== 3-Methylglutarylcarnitine ==

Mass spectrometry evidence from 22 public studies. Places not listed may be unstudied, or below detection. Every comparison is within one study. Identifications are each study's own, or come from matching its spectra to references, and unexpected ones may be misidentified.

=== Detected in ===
- blood plasma (Homo sapiens); 11 studies
- blood serum (Homo sapiens); 3 studies
- urine (Homo sapiens); 2 studies
- liver (Mus musculus); 2 studies
- liver (Homo sapiens); 1 study
- cerebrospinal fluid (Homo sapiens); 1 study
- lung (Mus musculus); 1 study
- blood serum (Mus musculus); 1 study
- heart (Mus musculus); 1 study
- colon mucosa (Mus musculus); 1 study
- feces (microbial community with Homo sapiens); 1 study

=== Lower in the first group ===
- high-dose glucagon vs placebo, both at 71 h of infusion — blood plasma of healthy adults with overweight or obesity — 2.5x (n=10)
- ozone vs air, both on control water — lung tissue of adult male C57BL/6J mice — 1.9x (n=8)